**Plasmodium falciparum PF3D7_1250100 (Osmiophilic body protein G377) [Q8I4T3]**

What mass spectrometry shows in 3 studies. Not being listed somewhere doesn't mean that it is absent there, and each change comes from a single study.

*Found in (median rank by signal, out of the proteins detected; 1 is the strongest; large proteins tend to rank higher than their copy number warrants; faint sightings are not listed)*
stage V gametocytes	no. 22 of 2300 (1 study)
cultured cells	no. 1200 of 4100 (1 study)
gametocytes	no. 2200 of 4300 (1 study)

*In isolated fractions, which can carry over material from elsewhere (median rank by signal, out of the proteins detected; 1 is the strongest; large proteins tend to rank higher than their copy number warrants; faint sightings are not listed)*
gametocytes, 25-35% sucrose fraction	no. 61 of 1600 (1 study)
gametocytes, 35-45% sucrose fraction	no. 78 of 1700 (1 study)
gametocytes, 45-60% sucrose fraction	no. 83 of 1700 (1 study)

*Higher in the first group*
Plasmodium falciparum IGP2 gametocytes in cultured human red blood cells; DPL deletion vs wild type, day 6: 2.3-fold (n=4)
Plasmodium falciparum IGP2 gametocytes in cultured human red blood cells; DPL deletion vs wild type, day 9: 1.5-fold (n=4)

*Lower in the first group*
Plasmodium falciparum parasites in cultured human red blood cells, whole cell lysate; GID1 knockout vs wild type: 2-fold (n=5)
Plasmodium falciparum parasites in cultured human red blood cells, whole cell lysate; GID2 knockout vs wild type: 5.5-fold (n=5)
Plasmodium falciparum gametocytes in cultured human red blood cells; GD1 knockout vs wild type, day 3: 7.9-fold (n=5)
Plasmodium falciparum gametocytes in cultured human red blood cells; GD1 knockout vs wild type, day 5: 15-fold (n=5)